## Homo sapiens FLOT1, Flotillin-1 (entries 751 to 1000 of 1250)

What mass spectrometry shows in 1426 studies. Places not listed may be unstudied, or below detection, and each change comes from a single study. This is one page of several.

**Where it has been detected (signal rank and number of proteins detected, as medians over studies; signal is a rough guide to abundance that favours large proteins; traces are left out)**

* intracellular in epithelial cells (Pseudomonas aeruginosa with Homo sapiens)  rank 2700 of 4200 (1 study)
* Huh7 xenograft tumor (Homo sapiens with Mus musculus)  rank 2700 of 4400 (1 study)
* imBMEP-A cells  rank 2500 of 3500 (1 study)
* stem cell-derived cardiomyocyte aggregates  rank 2600 of 4000 (1 study)
* HL-60 cells  rank 3100 of 5500 (4 studies, 1500 to 3500)
* intestinal organoid monolayers (Homo sapiens with microbial community)  rank 3400 of 6300 (1 study)
* Merkel cell carcinoma xenograft tumor (Homo sapiens with Mus musculus)  rank 4400 of 11000 (1 study)
* 2-cell embryo  rank 3300 of 6100 (1 study)
* limbal epithelial stem cells  rank 2700 of 4100 (1 study)
* ME-1 cells  rank 3200 of 5800 (1 study)
* THP-1 macrophages (Homo sapiens with Vaccinia virus)  rank 3700 of 7200 (1 study)
* HBEC3-KT cells  rank 3000 of 4600 (1 study)
* GP2d cells  rank 3600 of 6200 (1 study)
* bronchial epithelial cells (Homo sapiens with Severe acute respiratory syndrome-related coronavirus)  rank 3500 of 5400 (1 study)
* MOLT-4 cells  rank 4100 of 6100 (1 study)
* blastocyst  rank 4000 of 5800 (1 study)
* KM12C cells  rank 4300 of 6800 (1 study)
* KM12SM cells  rank 4400 of 6700 (1 study)

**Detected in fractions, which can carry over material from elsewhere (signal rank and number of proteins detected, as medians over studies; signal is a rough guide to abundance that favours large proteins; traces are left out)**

* HEK293T cells, lysosomes  rank 1 of 2700 (1 study)
* K562 cells, lysosomal insoluble fraction  rank 10 of 3600 (1 study)
* NBL-S cells, plasma membrane  rank 36 of 4800 (1 study)
* SH-SY5Y cells, plasma membrane  rank 41 of 4600 (1 study)
* metastatic melanoma tissue, extracellular vesicles  rank 53 of 6000 (1 study)
* lung adenocarcinoma cell lines, membranes  rank 33 of 2200 (1 study)
* cingulate gyrus, sarkosyl-insoluble fraction  rank 26 of 1100 (1 study)
* NGP cells, plasma membrane  rank 65 of 5500 (1 study)
* HEK293T cells, FUS droplets  rank 45 of 2400 (1 study)
* A549 cells, late endosomes (Homo sapiens with Influenza A virus)  rank 90 of 7200 (1 study)
* angular gyrus, sarkosyl-insoluble fraction  rank 96 of 7500 (1 study)
* T24 cells, extracellular matrix  rank 33 of 880 (1 study)
* MDA-MB-231 cells, perchloric acid-soluble fraction  rank 26 of 540 (1 study)
* IMR-90 cells, lysosomes  rank 41 of 1300 (1 study)
* NB-EBC1 cells, plasma membrane  rank 91 of 5000 (1 study)
* neuroblastoma xenograft, plasma membrane  rank 88 of 4300 (1 study)
* rhabdomyosarcoma cells, membranes  rank 91 of 4500 (1 study)
* foreskin fibroblasts, nucleus  rank 93 of 4500 (1 study)
* K562 cells, SMA-resistant membranes  rank 39 of 710 (1 study)
* RPE-1 cells, cell-derived extracellular matrix  rank 57 of 1200 (1 study)
* red blood cells, membranes  rank 48 of 770 (2 studies, 23 to 74)
* A549 cells, early endosomes (Homo sapiens with Influenza A virus)  rank 160 of 7400 (1 study)
* lung fibroblasts, extracellular matrix  rank 54 of 850 (1 study)
* Kelly cells, plasma membrane  rank 110 of 3400 (1 study)
* Ewing sarcoma xenograft tumors, plasma membrane (Homo sapiens with Mus musculus)  rank 81 of 1800 (1 study)
* lens, urea-insoluble fraction  rank 38 of 400 (1 study)
* cerebrospinal fluid, extracellular vesicles  rank 42 of 470 (1 study)
* K562 cells, extracellular vesicles  rank 82 of 1700 (2 studies, 53 to 110)
* dermal fibroblasts, extracellular matrix  rank 79 of 1400 (1 study)
* NLF cells, plasma membrane  rank 140 of 4300 (1 study)
* SK-N-AS cells, plasma membrane  rank 150 of 4400 (1 study)
* K562 cells, lysosomes  rank 150 of 3700 (1 study)
* MRC-5 cells, membranes  rank 130 of 2800 (1 study)
* myoblasts, membranes  rank 140 of 3000 (1 study)
* ARPE-19 cells, early endosomes  rank 140 of 2600 (1 study)
* SK-N-BE(2)-C cells, plasma membrane  rank 200 of 4900 (1 study)
* iPSC-derived cardiac fibroblast matrix, decellularized extracellular matrix  rank 220 of 5700 (1 study)
* red blood cells, membrane vesicles  rank 63 of 410 (1 study)
* PANC-1 cells, extracellular vesicles  rank 160 of 2500 (1 study)
* coronary artery endothelial cells, nucleus  rank 110 of 1200 (1 study)
* aortic valve, extracellular vesicles  rank 100 of 900 (1 study)
* retinal pigment epithelium, mitochondria-enriched fraction  rank 220 of 4100 (1 study)
* MCF10A cells, extracellular vesicles  rank 160 of 2100 (1 study)
* frontal cortex, sarkosyl-insoluble fraction  rank 160 of 2100 (1 study)
* ARPE-19 cells, late endosomes  rank 170 of 2400 (1 study)
* K562 cells, mitochondria  rank 200 of 3100 (1 study)
* cerebral cortex, insoluble fraction  rank 120 of 1200 (1 study)
* MDA-MB-231 cells, extracellular vesicles  rank 150 of 1800 (5 studies, 120 to 440)
* NCI-H358 tumoroids, extracellular matrix extract  rank 190 of 2500 (1 study)
* glioblastoma cells, mitochondria-associated membranes  rank 330 of 7500 (1 study)
* SH-SY5Y cells, mitochondria  rank 210 of 3000 (1 study)
* cerebral cortex, sarkosyl-insoluble fraction  rank 160 of 1800 (1 study)
* bone marrow, extracellular vesicles  rank 120 of 950 (1 study)
* HepG2 cells, mitochondria  rank 160 of 1700 (1 study)
* HEK293 cells, polysome fractions 11-20  rank 190 of 2300 (1 study)
* appendix, lysosome-enriched fraction  rank 190 of 2100 (1 study)
* COLO 205 cells, extracellular vesicles  rank 190 of 2100 (1 study)
* carotid atherosclerotic plaque, extracellular vesicles  rank 130 of 980 (2 studies, 120 to 140)
* IMR-5 cells, plasma membrane  rank 300 of 4500 (1 study)
* hemodialysis filter membrane eluate, eluate  rank 150 of 1000 (1 study)
* HEK293T cells, extracellular vesicles  rank 230 of 2300 (4 studies, 170 to 380)
* HEK293F cells, microsomes  rank 280 of 3500 (1 study)
* MT-2 cells, extracellular vesicles (Homo sapiens with human T-lymphotropic virus 1)  rank 110 of 570 (1 study)
* brain, extracellular vesicles  rank 240 of 2400 (2 studies, 210 to 270)
* SiHa cells, cytoplasm  rank 240 of 2200 (1 study)
* SHEP21N cells, membranes  rank 290 of 3200 (1 study)
* K562 cells, mitochondria insoluble fraction  rank 270 of 2700 (1 study)
* spinal cord, synaptoneurosomes  rank 380 of 5500 (1 study)
* PC-3 cells, extracellular vesicles  rank 170 of 1000 (3 studies, 110 to 240)
* cerebral cortex, microvessels  rank 410 of 6100 (1 study)
* iPSC-derived astrocytes, extracellular vesicles (Homo sapiens with JC polyomavirus)  rank 320 of 3600 (1 study)
* ARPE-19 cells, extracellular vesicles  rank 220 of 1700 (1 study)
* brain, sarkosyl-insoluble fraction  rank 280 of 2500 (1 study)
* Caco-2 cells, extracellular vesicles  rank 230 of 1700 (1 study)
* Jurkat cells, extracellular vesicles  rank 370 of 4100 (2 studies, 300 to 440)
* MDA-MB-231 cells, nucleus  rank 400 of 4600 (1 study)
* vascular smooth muscle cells, extracellular vesicles  rank 360 of 3900 (1 study)
* fibroblasts, organelles  rank 490 of 6700 (1 study)
* natural killer cells, extracellular vesicles  rank 160 of 700 (1 study)
* adipocytes, extracellular vesicles  rank 180 of 920 (1 study)
* placenta, extracellular matrix  rank 200 of 1100 (1 study)
* cerebral cortex, synaptoneurosomes  rank 440 of 5400 (1 study)
* 786-O cells, extracellular vesicles  rank 160 of 690 (1 study)
* spinal cord, insoluble fraction  rank 160 of 690 (1 study)
* myeloma cell lines, cell surface  rank 180 of 850 (1 study)
* blood plasma, extracellular vesicles  rank 240 of 1500 (3 studies, 170 to 450)
* fibroblasts, organelles (Homo sapiens with Murine respirovirus)  rank 510 of 6700 (1 study)
* U2OS cells, chromatin  rank 360 of 3100 (1 study)
* HEK293 cells, mitochondria  rank 370 of 3100 (6 studies, 230 to 760)
* primary NK cells, extracellular vesicles  rank 270 of 1700 (1 study)
* LAPC-4 cells, extracellular vesicles  rank 500 of 5600 (1 study)
* angular gyrus, Sarkosyl-soluble fraction  rank 420 of 4000 (1 study)
* urine, extracellular vesicles  rank 220 of 1000 (4 studies, 140 to 320)
* Jurkat cells, SMA-resistant membranes  rank 270 of 1500 (1 study)
* iPSC-derived astrocytes, extracellular vesicles  rank 420 of 3600 (1 study)
* RPE1 cells, chromatin  rank 470 of 4600 (1 study)
* trophectoderm stem cells, extracellular vesicles  rank 340 of 2300 (1 study)
* SK-OV-3 cells, extracellular vesicles  rank 250 of 1200 (1 study)
* brain white matter, myelin  rank 490 of 4600 (1 study)
* Huh7 cells, nucleus  rank 490 of 4200 (1 study)
* omentum, extracellular matrix  rank 200 of 730 (1 study)
* ascites, extracellular vesicles  rank 290 of 1500 (1 study)
* BEL-1 cells, cell surface  rank 370 of 2300 (1 study)
* frontal cortex, extracellular matrix  rank 230 of 900 (1 study)
* middle frontal gyrus, membranes  rank 320 of 1700 (1 study)
* virions (Human betaherpesvirus 5 with Homo sapiens)  rank 410 of 2800 (1 study)
* HCT116 cells, extracellular vesicles  rank 280 of 1200 (2 studies, 150 to 410)
* HL-60 cells, nucleus  rank 300 of 1300 (1 study)
* Huh7 cells, polysomes  rank 270 of 1100 (1 study)
* fibroblasts, mitochondria  rank 400 of 2300 (1 study)
* MCF7 cells, extracellular vesicles  rank 250 of 940 (1 study)
* prefrontal cortex, large extracellular vesicles  rank 270 of 1100 (1 study)
* IMR-90 cells, insoluble fraction  rank 720 of 7300 (1 study)
* MCF7 cells, membrane and organelle fraction  rank 370 of 1800 (1 study)
* EBV B lymphoblastoid cells, cell surface  rank 450 of 2700 (1 study)
* SH-SY5Y cells, extracellular neuromelanin-like granules  rank 380 of 1900 (1 study)
* trophectoderm stem cells, nanovesicles  rank 400 of 2100 (1 study)
* engineered vascular tissue, ECM-enriched extract (guanidine)  rank 790 of 7800 (1 study)
* MOLM-14 cells, extracellular vesicles  rank 470 of 2800 (1 study)
* PC-3 cells, membranes  rank 600 of 4600 (1 study)
* OMM2.5 cells, extracellular vesicles  rank 360 of 1600 (1 study)
* KOPN-8 cells, cell surface  rank 420 of 2100 (1 study)
* breast adipose tissue, extracellular vesicles  rank 440 of 2300 (1 study)
* white matter, extracellular vesicles  rank 550 of 3500 (1 study)
* K562 cells, NP-40-soluble fraction  rank 700 of 5400 (1 study)
* HEK293 cells, polysome fractions 9-10  rank 520 of 2900 (1 study)
* RPMI 8226 cells, cell surface  rank 520 of 2900 (2 studies, 500 to 550)
* bronchial epithelial cells, mucus  rank 620 of 4000 (1 study)
* LoVo cells, extracellular vesicles  rank 440 of 2000 (1 study)
* HEK293T cells, microsomes  rank 800 of 6400 (1 study)
* HIPEC cells, extracellular vesicles  rank 480 of 2200 (1 study)
* HEK293 cells, exported nanoparticle-condensate complexes  rank 520 of 2500 (1 study)
* kidney organoids, cellular fraction  rank 670 of 4100 (1 study)
* BV-173 cells, cell surface  rank 530 of 2500 (1 study)
* HT-29 cells, extracellular vesicles  rank 520 of 2300 (1 study)
* OVCAR-8 cells, cell surface  rank 390 of 1300 (1 study)
* engineered vascular tissue, soluble extract  rank 1000 of 8100 (1 study)
* HIPEC cells, extracellular vesicles (Homo sapiens with Human betaherpesvirus 5)  rank 530 of 2300 (1 study)
* 16HBE14o- cells, microvesicles  rank 690 of 3800 (1 study)
* L363 cells, cell surface  rank 630 of 3000 (1 study)
* U2OS cells, mitochondria  rank 540 of 2100 (1 study)
* adipocytes, mitochondria  rank 530 of 2000 (1 study)
* TOM-1 cells, cell surface  rank 570 of 2300 (1 study)
* HEK293T cells, REEP5-positive ER membrane vesicles  rank 750 of 3700 (1 study)
* HCT116 cells, membranes  rank 770 of 3800 (1 study)
* hippocampus, RIPA buffer extract  rank 810 of 4200 (1 study)
* NCCIT cells, membranes  rank 740 of 3400 (1 study)
* SW480 cells, extracellular vesicles  rank 570 of 2000 (1 study)
* liver, microsomes  rank 790 of 3800 (1 study)
* PNT2 cells, membranes  rank 700 of 3000 (1 study)
* MDA-MB-231 cells, membranes  rank 840 of 4300 (1 study)
* HEK293F cells, nucleus  rank 920 of 5100 (1 study)
* nasal epithelial cells, mucus  rank 800 of 4000 (1 study)
* H1299 cells, nuclear inclusions  rank 750 of 3300 (1 study)
* HEK293 cells, chromatin  rank 890 of 4500 (1 study)
* Caco-2 cells, membranes  rank 680 of 2600 (1 study)
* SUP-B15 cells, cell surface  rank 650 of 2300 (1 study)
* SEM cells, cell surface  rank 660 of 2400 (1 study)
* seminal plasma, extracellular vesicles  rank 640 of 2200 (1 study)
* RS4;11 cells, cell surface  rank 700 of 2600 (1 study)
* fetal cortex cerebroids, soluble ECM fraction  rank 730 of 2800 (1 study)
* ASC52telo cells, extracellular vesicles  rank 850 of 3700 (1 study)
* HEK293 cells, Sarkosyl-soluble fraction  rank 820 of 3300 (1 study)
* fetal cortex cerebroids, insoluble extracellular matrix fraction  rank 710 of 2500 (1 study)
* AMO-1 cells, cell surface  rank 730 of 2600 (1 study)
* amniotic fluid, extracellular vesicles  rank 930 of 4100 (2 studies, 860 to 990)
* fibroblasts, nucleus (Homo sapiens with Murine respirovirus)  rank 1200 of 6600 (1 study)
* fetal cortex cerebroids, cellular CHAPS-soluble fraction  rank 780 of 2700 (1 study)
* HAP1 cells, mitochondria  rank 790 of 2700 (1 study)
* fibroblasts, nucleus  rank 1200 of 6600 (1 study)
* HCT116 cells, nucleus  rank 1100 of 4700 (1 study)
* HEK293T cells, mitochondria  rank 820 of 2800 (1 study)
* 16HBE14o- cells, microvesicles (Homo sapiens with Mycobacteroides abscessus)  rank 1100 of 4500 (1 study)
* Expi293F cells, extracellular vesicles  rank 840 of 2900 (1 study)
* NCI-H358 cells in decellularized lung scaffold, extracellular matrix extract (Homo sapiens with Rattus norvegicus)  rank 880 of 3000 (1 study)
* virions (Zaire ebolavirus with Homo sapiens)  rank 950 of 3300 (1 study)
* U2OS cells, mitochondrial membranes  rank 990 of 3600 (1 study)
* liver, low-speed pellet  rank 1100 of 3600 (1 study)
* Huh7 cells, cytoplasm  rank 1400 of 5700 (1 study)
* retina, RIPA buffer extract  rank 1300 of 4600 (1 study)
* hippocampus, lysis buffer extract  rank 1300 of 4300 (1 study)
* foreskin fibroblasts, cytoplasm  rank 1500 of 5900 (1 study)
* HEK293F cells, cytoplasm  rank 1500 of 5700 (1 study)
* IMR-90 cells, soluble fraction  rank 1900 of 7100 (1 study)

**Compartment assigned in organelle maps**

* plasma membrane  MRC-5 cells, fibroblasts, HFFF2 cells, U2OS cells, SGBS preadipocytes, iNeurons
* lysosome  U2OS cells, Flp-In 293 cells, HEK293 cells, SGBS adipocytes, A549 cells

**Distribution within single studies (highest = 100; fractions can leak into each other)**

* central nervous system cancer cell lines 100, kidney cancer cell lines 86, pancreas cancer cell lines 72, urinary tract cancer cells 72, down to autonomic ganglia cancer cell lines 37
* fractions of HEK293 cells: plasma membrane 100, crude membranes 27, whole 5, cytosol 1
* HCC70 cells 100, HCC1954 cells 85, MCF7 cells 81, HCC1569 cells 77, down to HCC1187 cells 37
* HCC1419 cells 100, BT-20 cells 70, HCC38 cells 69, MCF7 cells 66, down to CAL-51 cells 42
* MDA-MB-231 cells 100, SUM185PE cells 95, MDA-MB-453 cells 88, MDA-MB-468 cells 75, down to HCC2157 cells 43
* neural progenitor cells 100, cortical neurons 34, induced pluripotent stem cells 21
* foreskin fibroblasts 100, embryoid bodies 60, induced pluripotent stem cells 57
* foreskin fibroblasts 100, embryonic stem cells 60, embryoid bodies 54
* Caki-2 cells 100, ECRF24 cells 94, ACHN cells 49, A-498 cells 36, down to Caki-1 cells 33
* BEL-1 cells cell surface 100, EBV B lymphoblastoid cells cell surface 97, KOPN-8 cells cell surface 90, BV-173 cells cell surface 75, down to RS4;11 cells cell surface 44
* UT-7 cells 100, HEL92.1.7 cells 85, SET-2 cells 66, Mono-Mac-6 cells 54, down to KG-1a cells 1
* SK-MEL-1 cells 100, RPMI-7951 cells 69, SH-4 cells 66, SK-MEL-3 cells 45, down to A375 cells 28
* TALL-104 cells 100, Kasumi-10 cells 90, COG-LL-355h cells 86, MHH-CALL-3 cells 72, down to MOLT-17 cells 19
* SU.86.86 cells 100, TT cells 93, COR-L24 cells 51, KYSE-270 cells 50
* foreskin fibroblasts 100, embryonic stem cells 39, 2102Ep cells 19
* fractions of trophectoderm stem cells: extracellular vesicles 100, nanovesicles 65, whole 34
* RPE1 cells 100, U2OS cells 60, HEK293T cells 44, HCT116 cells 27
* SNU-387 cells 100, Hep3B cells 83, Huh7 cells 76, PH5CH hepatocytes 62, down to SNU-182 cells 22
* A431 cells 100, K562 cells 80, MCF7 cells 56, NCI-H2030 cells 32, down to Jurkat cells 13
* U266 cells extracellular vesicles 100, MM.1S cells extracellular vesicles 72, H929 cells extracellular vesicles 4
* SW1990 cells 100, MIA PaCa-2 cells 63, HPAC cells 49, AsPC-1 cells 48, down to PANC-1 cells 28
* SNU-387 cells 100, Hep3B cells 83, Huh7 cells 75, PH5CH cells 61, down to SNU-182 cells 22
* NCI-H1437 cells culture medium 100, NCI-H23 cells culture medium 79, NCI-H1975 cells culture medium 34
* astrocytes 100, GIN8 cells 95, GIN31 cells 79, GIN28 cells 38
* GIN8 cells membranes 100, GIN31 cells membranes 67, astrocytes membranes 58, GIN28 cells membranes 46
* SK-OV-3 cells 100, OVSAHO cells 88, KURAMOCHI cells 80, CaOV3 cells 79, down to IGROV1 cells 14
* red blood cells 100, reticulocytes 45, bone marrow reticulocytes 23
* fractions of DiFi cells: extracellular vesicles 100, heavy extracellular vesicles 22
* MDA-MB-231 cells 100, BT-549 cells 53, MCF10A cells 32
* fractions of HEK293T cells: microsomes 100, REEP5-positive ER membrane vesicles 85, whole 58
* fractions of HEK293T cells: microsomes 100, whole 72, SEC61b-positive ER membrane vesicles 47
* fractions of MDA-MB-231 cells: small extracellular vesicles 100, blebbisomes 57, large extracellular vesicles 48, motile vesicles 37

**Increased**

* 6 Gy irradiation (48 h) vs untreated, in PBRM1 knockout cells, in human 1BR3-hTERT immortalized fibroblasts: 1.4× (n=2)
* 22Rv1 prostate cancer cells vs benign RWPE-1 cells, both in MEM, in human 22Rv1 prostate cancer cells vs human RWPE-1 benign prostate epithelial cells: 2.5× (n=3)
* Crohn's disease affected area vs control, in ascending colon biopsies from pediatric patients: 1.9× (n=32)
* osteogenic induction for 14 days vs growth medium (day 0), mock control cells, in human ASC/TERT1 adipose-derived mesenchymal stem cells carrying an empty vector: 1.5× (n=3)
* SARS-CoV infection vs mock, both vehicle-treated, in primary normal human bronchial epithelial cells (NHBE) grown in culture: 1.5× (n=6)
* BT-549 triple-negative breast cancer cells vs non-tumorigenic MCF-10A cells, in human BT-549 breast cancer cells vs human MCF-10A breast epithelial cells: 1.6× (n=9)
* TWS119 (7 µmol/L) vs DMSO, in chronically stimulated human primary CD8+ T cells expanded in culture: 1.7× (n=3)
* cortical organoids (IDMA medium) vs undifferentiated iPSCs, in 10-week cortical organoids differentiated from human induced pluripotent stem cells vs human induced pluripotent stem cells (UCLiOO017-A-1 line): 1.9× (n=3)
* cortical organoids (BrainPhys medium) vs undifferentiated iPSCs, in 10-week cortical organoids differentiated from human induced pluripotent stem cells vs human induced pluripotent stem cells (UCLiOO017-A-1 line): 2× (n=3)
* cysteine vs untreated, in human cultured cells: 2.1× (n=3)
* gefitinib-resistant HCC827/GR vs parental HCC827, in human HCC827 lung adenocarcinoma cells: 3.4× (n=3)
* MRPS27 knockout vs wild type, in human HEK293 cells: 2× (n=4)
* ATP5F1B knockout vs wild type, in human HEK293 cells: 1.7× (n=3)
* chronic heat stress 39 °C for 4 days vs 37 °C, wild type, in human HEK293T cells: 1.5× (n=3)